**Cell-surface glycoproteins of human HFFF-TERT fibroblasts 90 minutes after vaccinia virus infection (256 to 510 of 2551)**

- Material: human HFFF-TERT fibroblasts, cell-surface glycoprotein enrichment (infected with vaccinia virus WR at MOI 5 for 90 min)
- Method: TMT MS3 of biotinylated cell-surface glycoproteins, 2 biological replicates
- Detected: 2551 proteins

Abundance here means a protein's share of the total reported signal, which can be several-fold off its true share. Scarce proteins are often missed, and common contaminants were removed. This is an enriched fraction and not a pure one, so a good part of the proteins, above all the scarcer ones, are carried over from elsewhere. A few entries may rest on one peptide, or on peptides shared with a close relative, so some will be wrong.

| rank | gene name | protein id | name | amount (ppm) |
| --- | --- | --- | --- | --- |
| 256 | RAC1 | P63000 | Ras-related C3 botulinum toxin substrate 1 | 830 |
| 257 | SLC5A3 | P53794 | Sodium/myo-inositol cotransporter | 830 |
| 258 | TENM2 | Q9NT68 | Teneurin-2 | 820 |
| 259 | SLC39A14 | Q15043 | Metal cation symporter ZIP14 | 820 |
| 260 | PROCR | Q9UNN8 | Endothelial protein C receptor | 820 |
| 261 | ACTB | P60709 | Actin, cytoplasmic 1 | 810 |
| 262 | PLAUR | Q03405 | Urokinase plasminogen activator surface receptor | 810 |
| 263 | NECTIN1 | Q15223 | Nectin-1 | 800 |
| 264 | HLA-C | P10321 | HLA class I histocompatibility antigen, C alpha chain | 800 |
| 265 | ACTN1 | P12814 | Alpha-actinin-1 | 780 |
| 266 | ATP2A2 | P16615 | Sarcoplasmic/endoplasmic reticulum calcium ATPase 2 | 780 |
| 267 | GGT1 | P19440 | Glutathione hydrolase 1 proenzyme | 780 |
| 268 | EVI2A | P22794 | Protein EVI2A | 770 |
| 269 | ERBB4 | Q15303 | Receptor tyrosine-protein kinase erbB-4 | 770 |
| 270 | GSN | P06396 | Gelsolin | 770 |
| 271 | CPD | O75976 | Carboxypeptidase D | 770 |
| 272 | SLC39A10 | Q9ULF5 | Zinc transporter ZIP10 | 750 |
| 273 | MSN | P26038 | Moesin | 750 |
| 274 | WNT5A | P41221 | Protein Wnt-5a | 750 |
| 275 | NRG1 | Q02297 | Pro-neuregulin-1, membrane-bound isoform | 740 |
| 276 | ACVR1 | Q04771 | Activin receptor type-1 | 740 |
| 277 | VIM | P08670 | Vimentin | 740 |
| 278 | MYH9 | P35579 | Myosin-9 | 740 |
| 279 | CTNNA1 | P35221 | Catenin alpha-1 | 730 |
| 280 | TUBB4B | P68371 | Tubulin beta-4B chain | 730 |
| 281 | SERPINH1 | P50454 | Serpin H1 | 730 |
| 282 | PDIA3 | P30101 | Protein disulfide-isomerase A3 | 730 |
| 283 | HSP90B1 | P14625 | Endoplasmin | 720 |
| 284 | LRRN4CL | Q8ND94 | LRRN4 C-terminal-like protein | 720 |
| 285 | IQGAP1 | P46940 | Ras GTPase-activating-like protein IQGAP1 | 720 |
| 286 | NHERF2 | Q15599 | Na(+)/H(+) exchange regulatory cofactor NHE-RF2 | 710 |
| 287 | SYPL1 | Q16563 | Synaptophysin-like protein 1 | 710 |
| 288 | TAGLN | Q01995 | Transgelin | 710 |
| 289 | TFPI | P10646 | Tissue factor pathway inhibitor | 710 |
| 290 | LRP8 | Q14114 | Low-density lipoprotein receptor-related protein 8 | 700 |
| 291 | EHD2 | Q9NZN4 | EH domain-containing protein 2 | 700 |
| 292 | BTN2A1 | Q7KYR7 | Butyrophilin subfamily 2 member A1 | 690 |
| 293 | FERMT2 | Q96AC1 | Fermitin family homolog 2 | 690 |
| 294 | DNAH17 | Q9UFH2 | Dynein axonemal heavy chain 17 | 690 |
| 295 | CD99L2 | Q8TCZ2 | CD99 antigen-like protein 2 | 690 |
| 296 | IL1RAP | Q9NPH3 | Interleukin-1 receptor accessory protein | 690 |
| 297 | MARCKS | P29966 | Myristoylated alanine-rich C-kinase substrate | 680 |
| 298 | UCHL1 | P09936 | Ubiquitin carboxyl-terminal hydrolase isozyme L1 | 680 |
| 299 | JAK1 | P23458 | Tyrosine-protein kinase JAK1 | 680 |
| 300 | POTEE | Q6S8J3 | POTE ankyrin domain family member E | 670 |
| 301 | ULBP3 | Q9BZM4 | UL16-binding protein 3 | 660 |
| 302 | P4HB | P07237 | Protein disulfide-isomerase | 660 |
| 303 | EVI2B | P34910 | Protein EVI2B | 660 |
| 304 | LOXL2 | Q9Y4K0 | Lysyl oxidase homolog 2 | 650 |
| 305 | PANX1 | Q96RD7 | Pannexin-1 | 650 |
| 306 | IFNAR1 | P17181 | Interferon alpha/beta receptor 1 | 650 |
| 307 | ADCY3 | O60266 | Adenylate cyclase type 3 | 650 |
| 308 | CBARP | Q8N350 | Voltage-dependent calcium channel beta subunit-associated regulatory protein | 650 |
| 309 | PLA2R1 | Q13018 | Secretory phospholipase A2 receptor | 640 |
| 310 | SLC43A3 | Q8NBI5 | Equilibrative nucleobase transporter 1 | 640 |
| 311 | SLC26A6 | Q9BXS9 | Solute carrier family 26 member 6 | 640 |
| 312 | PFKP | Q01813 | ATP-dependent 6-phosphofructokinase, platelet type | 640 |
| 313 | SDC1 | P18827 | Syndecan-1 | 640 |
| 314 | CALD1 | Q05682 | Caldesmon | 630 |
| 315 | SLC16A3 | O15427 | Monocarboxylate transporter 4 | 630 |
| 316 | LUM | P51884 | Lumican | 630 |
| 317 | HLA-B | P01889 | HLA class I histocompatibility antigen, B alpha chain | 620 |
| 318 | YWHAH | Q04917 | 14-3-3 protein eta | 620 |
| 319 | CTNND1 | O60716 | Catenin delta-1 | 620 |
| 320 | HSP90AB1 | P08238 | Heat shock protein HSP 90-beta | 620 |
| 321 | SEMA5A | Q13591 | Semaphorin-5A | 620 |
| 322 | YEATS2 | Q9ULM3 | YEATS domain-containing protein 2 | 620 |
| 323 | IL10RB | Q08334 | Interleukin-10 receptor subunit beta | 610 |
| 324 | PODXL | O00592 | Podocalyxin | 610 |
| 325 | NIBAN1 | Q9BZQ8 | Protein Niban 1 | 600 |
| 326 | XPO1 | O14980 | Exportin-1 | 600 |
| 327 | EPHA4 | P54764 | Ephrin type-A receptor 4 | 600 |
| 328 | RACK1 | P63244 | Small ribosomal subunit protein RACK1 | 600 |
| 329 | PGAP6 | Q9HCN3 | Post-GPI attachment to proteins factor 6 | 600 |
| 330 | SLC25A5 | P05141 | ADP/ATP translocase 2 | 600 |
| 331 | YWHAZ | P63104 | 14-3-3 protein zeta/delta | 590 |
| 332 | MRGPRF | Q96AM1 | Mas-related G-protein coupled receptor member F | 590 |
| 333 | ADAM15 | Q13444 | Disintegrin and metalloproteinase domain-containing protein 15 | 590 |
| 334 | ANXA2 | P07355 | Annexin A2 | 590 |
| 335 | LTBR | P36941 | Tumor necrosis factor receptor superfamily member 3 | 580 |
| 336 | PCDHGB4 | Q9UN71 | Protocadherin gamma-B4 | 570 |
| 337 | CNNM3 | Q8NE01 | Metal transporter CNNM3 | 570 |
| 338 | ATP12A | P54707 | Potassium-transporting ATPase alpha chain 2 | 570 |
| 339 | DNASE1L1 | P49184 | Deoxyribonuclease-1-like 1 | 570 |
| 340 | COL6A1 | P12109 | Collagen alpha-1(VI) chain | 570 |
| 341 | YWHAE | P62258 | 14-3-3 protein epsilon | 570 |
| 342 | IL17RA | Q96F46 | Interleukin-17 receptor A | 560 |
| 343 | STXBP3 | O00186 | Syntaxin-binding protein 3 | 560 |
| 344 | YWHAQ | P27348 | 14-3-3 protein theta | 560 |
| 345 | OSMR | Q99650 | Oncostatin-M-specific receptor subunit beta | 550 |
| 346 | LMBRD2 | Q68DH5 | G-protein coupled receptor-associated protein LMBRD2 | 550 |
| 347 | SLC5A6 | Q9Y289 | Sodium-dependent multivitamin transporter | 550 |
| 348 | PRKCSH | P14314 | Glucosidase 2 subunit beta | 550 |
| 349 | COL6A2 | P12110 | Collagen alpha-2(VI) chain | 550 |
| 350 | ADA | P00813 | Adenosine deaminase | 550 |
| 351 | PRDX1 | Q06830 | Peroxiredoxin-1 | 550 |
| 352 | RPS3 | P23396 | Small ribosomal subunit protein uS3 | 540 |
| 353 | SLC38A4 | Q969I6 | Sodium-coupled neutral amino acid transporter 4 | 540 |
| 354 | HEG1 | Q9ULI3 | Protein HEG homolog 1 | 540 |
| 355 | PCDHGC5 | Q9Y5F6 | Protocadherin gamma-C5 | 530 |
| 356 | FHL1 | Q13642 | Four and a half LIM domains protein 1 | 530 |
| 357 | M6PR | P20645 | Cation-dependent mannose-6-phosphate receptor | 520 |
| 358 | GLG1 | Q92896 | Golgi apparatus protein 1 | 520 |
| 359 | ABCC5 | O15440 | ATP-binding cassette sub-family C member 5 | 520 |
| 360 | ANXA1 | P04083 | Annexin A1 | 520 |
| 361 | PDCD6IP | Q8WUM4 | Programmed cell death 6-interacting protein | 520 |
| 362 | CA12 | O43570 | Carbonic anhydrase 12 | 510 |
| 363 | NPR2 | P20594 | Atrial natriuretic peptide receptor 2 | 510 |
| 364 | TXNDC5 | Q8NBS9 | Thioredoxin domain-containing protein 5 | 510 |
| 365 | TEK | Q02763 | Angiopoietin-1 receptor | 510 |
| 366 | CD320 | Q9NPF0 | CD320 antigen | 510 |
| 367 | FKBP10 | Q96AY3 | Peptidyl-prolyl cis-trans isomerase FKBP10 | 510 |
| 368 | SEMA7A | O75326 | Semaphorin-7A | 510 |
| 369 | ENPEP | Q07075 | Glutamyl aminopeptidase | 500 |
| 370 | LTBP1 | Q14766 | Latent-transforming growth factor beta-binding protein 1 | 500 |
| 371 | STT3A | P46977 | Dolichyl-diphosphooligosaccharide--protein glycosyltransferase subunit STT3A | 490 |
| 372 | S1PR3 | Q99500 | Sphingosine 1-phosphate receptor 3 | 490 |
| 373 | MYO1C | O00159 | Unconventional myosin-Ic | 490 |
| 374 | BST1 | Q10588 | ADP-ribosyl cyclase/cyclic ADP-ribose hydrolase 2 | 490 |
| 375 | TAGLN2 | P37802 | Transgelin-2 | 490 |
| 376 | MMP15 | P51511 | Matrix metalloproteinase-15 | 490 |
| 377 | RPN1 | P04843 | Dolichyl-diphosphooligosaccharide--protein glycosyltransferase subunit 1 | 480 |
| 378 | LOX | P28300 | Protein-lysine 6-oxidase | 480 |
| 379 | CNN2 | Q99439 | Calponin-2 | 480 |
| 380 | SLC20A2 | Q08357 | Sodium-dependent phosphate transporter 2 | 480 |
| 381 | CLIC1 | O00299 | Chloride intracellular channel protein 1 | 480 |
| 382 | FSCN1 | Q16658 | Fascin | 480 |
| 383 | SEZ6L2 | Q6UXD5 | Seizure 6-like protein 2 | 480 |
| 384 | SLC16A1 | P53985 | Monocarboxylate transporter 1 | 480 |
| 385 | PRDM2 | Q13029 | PR domain zinc finger protein 2 | 480 |
| 386 | PDCD1LG2 | Q9BQ51 | Programmed cell death 1 ligand 2 | 480 |
| 387 | CSE1L | P55060 | Exportin-2 | 470 |
| 388 | FSTL1 | Q12841 | Follistatin-related protein 1 | 470 |
| 389 | COPG1 | Q9Y678 | Coatomer subunit gamma-1 | 470 |
| 390 | SLC20A1 | Q8WUM9 | Sodium-dependent phosphate transporter 1 | 470 |
| 391 | IPO7 | O95373 | Importin-7 | 460 |
| 392 | GNAS | Q5JWF2 | Guanine nucleotide-binding protein G(s) subunit alpha isoforms XLas | 460 |
| 393 | C4B | P0C0L5 | Complement C4-B | 460 |
| 394 | LRP5 | O75197 | Low-density lipoprotein receptor-related protein 5 | 460 |
| 395 | CACHD1 | Q5VU97 | VWFA and cache domain-containing protein 1 | 460 |
| 396 | SLC23A2 | Q9UGH3 | Solute carrier family 23 member 2 | 460 |
| 397 | LASP1 | Q14847 | LIM and SH3 domain protein 1 | 450 |
| 398 | FZD6 | O60353 | Frizzled-6 | 450 |
| 399 | COLEC12 | Q5KU26 | Collectin-12 | 450 |
| 400 | CFL1 | P23528 | Cofilin-1 | 450 |
| 401 | TNPO1 | Q92973 | Transportin-1 | 450 |
| 402 | SERPINE2 | P07093 | Glia-derived nexin | 450 |
| 403 | YWHAB | P31946 | 14-3-3 protein beta/alpha | 440 |
| 404 | PRRT3 | Q5FWE3 | Proline-rich transmembrane protein 3 | 440 |
| 405 | CFL2 | Q9Y281 | Cofilin-2 | 440 |
| 406 | CD40 | P25942 | Tumor necrosis factor receptor superfamily member 5 | 440 |
| 407 | NCR3LG1 | Q68D85 | Natural cytotoxicity triggering receptor 3 ligand 1 | 440 |
| 408 | STEAP3 | Q658P3 | Metalloreductase STEAP3 | 440 |
| 409 | IFNGR1 | P15260 | Interferon gamma receptor 1 | 440 |
| 410 | IPO9 | Q96P70 | Importin-9 | 440 |
| 411 | CSMD2 | Q7Z408 | CUB and sushi domain-containing protein 2 | 440 |
| 412 | SDC2 | P34741 | Syndecan-2 | 430 |
| 413 | SGCD | Q92629 | Delta-sarcoglycan | 430 |
| 414 | STK10 | O94804 | Serine/threonine-protein kinase 10 | 430 |
| 415 | SEC61A1 | P61619 | Protein transport protein Sec61 subunit alpha isoform 1 | 430 |
| 416 | PGK1 | P00558 | Phosphoglycerate kinase 1 | 430 |
| 417 | CSRP1 | P21291 | Cysteine and glycine-rich protein 1 | 430 |
| 418 | SLC25A4 | P12235 | ADP/ATP translocase 1 | 430 |
| 419 | SGCB | Q16585 | Beta-sarcoglycan | 430 |
| 420 | CCT7 | Q99832 | T-complex protein 1 subunit eta | 430 |
| 421 | PFN1 | P07737 | Profilin-1 | 430 |
| 422 | DDR1 | Q08345 | Epithelial discoidin domain-containing receptor 1 | 420 |
| 423 | LAMP1 | P11279 | Lysosome-associated membrane glycoprotein 1 | 420 |
| 424 | PPP2R1A | P30153 | Serine/threonine-protein phosphatase 2A 65 kDa regulatory subunit A alpha isoform | 420 |
| 425 | AARS1 | P49588 | Alanine--tRNA ligase, cytoplasmic | 420 |
| 426 | SMAGP | Q0VAQ4 | Small cell adhesion glycoprotein | 420 |
| 427 | ADH5 | P11766 | Alcohol dehydrogenase class-3 | 410 |
| 428 | RELL1 | Q8IUW5 | RELT-like protein 1 | 410 |
| 429 | AHI1 | Q8N157 | Jouberin | 410 |
| 430 | SLC39A6 | Q13433 | Zinc transporter ZIP6 | 410 |
| 431 | GANAB | Q14697 | Neutral alpha-glucosidase AB | 410 |
| 432 | LRPPRC | P42704 | Leucine-rich PPR motif-containing protein, mitochondrial | 410 |
| 433 | SH3BP4 | Q9P0V3 | SH3 domain-binding protein 4 | 400 |
| 434 | NHERF1 | O14745 | Na(+)/H(+) exchange regulatory cofactor NHE-RF1 | 400 |
| 435 | SLC26A2 | P50443 | Sulfate transporter | 400 |
| 436 | SERPINF1 | P36955 | Pigment epithelium-derived factor | 390 |
| 437 | TSPAN15 | O95858 | Tetraspanin-15 | 390 |
| 438 | CDH4 | P55283 | Cadherin-4 | 390 |
| 439 | IL15RA | Q13261 | Interleukin-15 receptor subunit alpha | 390 |
| 440 | TMEM132A | Q24JP5 | Transmembrane protein 132A | 390 |
| 441 | CLDND1 | Q9NY35 | Claudin domain-containing protein 1 | 380 |
| 442 | GCN1 | Q92616 | Stalled ribosome sensor GCN1 | 380 |
| 443 | SV2A | Q7L0J3 | Synaptic vesicle glycoprotein 2A | 380 |
| 444 | FAM171B | Q6P995 | Protein FAM171B | 380 |
| 445 | HSPA4 | P34932 | Heat shock 70 kDa protein 4 | 380 |
| 446 | IL13RA1 | P78552 | Interleukin-13 receptor subunit alpha-1 | 370 |
| 447 | S100A4 | P26447 | Protein S100-A4 | 370 |
| 448 | GNA13 | Q14344 | Guanine nucleotide-binding protein subunit alpha-13 | 370 |
| 449 | NCSTN | Q92542 | Nicastrin | 360 |
| 450 | CLEC11A | Q9Y240 | C-type lectin domain family 11 member A | 360 |
| 451 | RAP1B | P61224 | Ras-related protein Rap-1b | 360 |
| 452 | HRH1 | P35367 | Histamine H1 receptor | 350 |
| 453 | HSPH1 | Q92598 | Heat shock protein 105 kDa | 350 |
| 454 | TSPAN9 | O75954 | Tetraspanin-9 | 350 |
| 455 | SLC52A2 | Q9HAB3 | Solute carrier family 52, riboflavin transporter, member 2 | 350 |
| 456 | NLGN2 | Q8NFZ4 | Neuroligin-2 | 350 |
| 457 | EFEMP2 | O95967 | EGF-containing fibulin-like extracellular matrix protein 2 | 340 |
| 458 | ITGA10 | O75578 | Integrin alpha-10 | 340 |
| 459 | VDAC2 | P45880 | Non-selective voltage-gated ion channel VDAC2 | 340 |
| 460 | LDHB | P07195 | L-lactate dehydrogenase B chain | 340 |
| 461 | TSPAN5 | P62079 | Tetraspanin-5 | 340 |
| 462 | TGFBR1 | P36897 | TGF-beta receptor type-1 | 340 |
| 463 | TPM3 | P06753 | Tropomyosin alpha-3 chain | 340 |
| 464 | ACTN4 | O43707 | Alpha-actinin-4 | 340 |
| 465 | HADHA | P40939 | Trifunctional enzyme subunit alpha, mitochondrial | 340 |
| 466 | SLC29A1 | Q99808 | Equilibrative nucleoside transporter 1 | 340 |
| 467 | OXTR | P30559 | Oxytocin receptor | 340 |
| 468 | EZR | P15311 | Ezrin | 330 |
| 469 | UGGT1 | Q9NYU2 | UDP-glucose:glycoprotein glucosyltransferase 1 | 330 |
| 470 | RAB34 | Q9BZG1 | Ras-related protein Rab-34 | 330 |
| 471 | PCDHB8 | Q9UN66 | Protocadherin beta-8 | 330 |
| 472 | GNB2 | P62879 | Guanine nucleotide-binding protein G(I)/G(S)/G(T) subunit beta-2 | 330 |
| 473 | ULBP2 | Q9BZM5 | UL16-binding protein 2 | 330 |
| 474 | KCNMA1 | Q12791 | Calcium-activated potassium channel subunit alpha-1 | 330 |
| 475 | TLN2 | Q9Y4G6 | Talin-2 | 320 |
| 476 | ITFG1 | Q8TB96 | T-cell immunomodulatory protein | 320 |
| 477 | TMEM237 | Q96Q45 | Transmembrane protein 237 | 320 |
| 478 | MEGF9 | Q9H1U4 | Multiple epidermal growth factor-like domains protein 9 | 320 |
| 479 | SLC7A6 | Q92536 | Y+L amino acid transporter 2 | 320 |
| 480 | CAPN1 | P07384 | Calpain-1 catalytic subunit | 320 |
| 481 | CPNE3 | O75131 | Copine-3 | 320 |
| 482 | AP2B1 | P63010 | AP-2 complex subunit beta | 320 |
| 483 | FLRT2 | O43155 | Leucine-rich repeat transmembrane protein FLRT2 | 310 |
| 484 | SLC7A11 | Q9UPY5 | Cystine/glutamate transporter | 310 |
| 485 | PLS3 | P13797 | Plastin-3 | 310 |
| 486 | TARS1 | P26639 | Threonine--tRNA ligase 1, cytoplasmic | 310 |
| 487 | SCARB2 | Q14108 | Lysosome membrane protein 2 | 310 |
| 488 | STIP1 | P31948 | Stress-induced-phosphoprotein 1 | 310 |
| 489 | APOE | P02649 | Apolipoprotein E | 310 |
| 490 | MTHFD1 | P11586 | C-1-tetrahydrofolate synthase, cytoplasmic | 300 |
| 491 | TTYH3 | Q9C0H2 | Protein tweety homolog 3 | 300 |
| 492 | PCDHGB1 | Q9Y5G3 | Protocadherin gamma-B1 | 300 |
| 493 | ALDOA | P04075 | Fructose-bisphosphate aldolase A | 300 |
| 494 | S100A6 | P06703 | Protein S100-A6 | 300 |
| 495 | EEF1G | P26641 | Elongation factor 1-gamma | 300 |
| 496 | CNP | P09543 | 2',3'-cyclic-nucleotide 3'-phosphodiesterase | 300 |
| 497 | KITLG | P21583 | Kit ligand | 300 |
| 498 | BZW1 | Q7L1Q6 | eIF5-mimic protein 2 | 300 |
| 499 | TUBB1 | Q9H4B7 | Tubulin beta-1 chain | 300 |
| 500 | PLIN3 | O60664 | Perilipin-3 | 300 |
| 501 | HSPA9 | P38646 | Stress-70 protein, mitochondrial | 300 |
| 502 | SLC25A31 | Q9H0C2 | ADP/ATP translocase 4 | 290 |
| 503 | PLCB3 | Q01970 | 1-phosphatidylinositol 4,5-bisphosphate phosphodiesterase beta-3 | 290 |
| 504 | BTN3A1 | O00481 | Butyrophilin subfamily 3 member A1 | 290 |
| 505 | EMP3 | P54852 | Epithelial membrane protein 3 | 290 |
| 506 | COPB1 | P53618 | Coatomer subunit beta | 290 |
| 507 | ACSL3 | O95573 | Fatty acid CoA ligase Acsl3 | 290 |
| 508 | TSPAN4 | O14817 | Tetraspanin-4 | 290 |
| 509 | HLA-F | P30511 | HLA class I histocompatibility antigen, alpha chain F | 290 |
| 510 | TPCN1 | Q9ULQ1 | Two pore channel protein 1 | 290 |